Staphylococcus aureus SAOUHSC_00297 MurR/RpiR family transcriptional regulator

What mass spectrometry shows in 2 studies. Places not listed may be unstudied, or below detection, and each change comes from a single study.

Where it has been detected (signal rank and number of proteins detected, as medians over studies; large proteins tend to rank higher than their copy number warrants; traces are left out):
  cultured cells — no. 920 of 1400 (1 study)

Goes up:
  A549 cell infection environment vs TSB medium, in ciprofloxacin-resistant Staphylococcus aureus (strain NCTC 8325 background): 2.3x (n=3)

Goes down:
  monensin-resistant mutant 2 vs susceptible parent strain, in Staphylococcus aureus USA300 JE2 strains grown in Mueller-Hinton broth: 1.5x (n=2)
  monensin-resistant mutant 3 vs susceptible parent strain, in Staphylococcus aureus USA300 JE2 strains grown in Mueller-Hinton broth: 1.9x (n=2)
  monensin-resistant mutant 4 vs susceptible parent strain, in Staphylococcus aureus USA300 JE2 strains grown in Mueller-Hinton broth: 1.5x (n=2)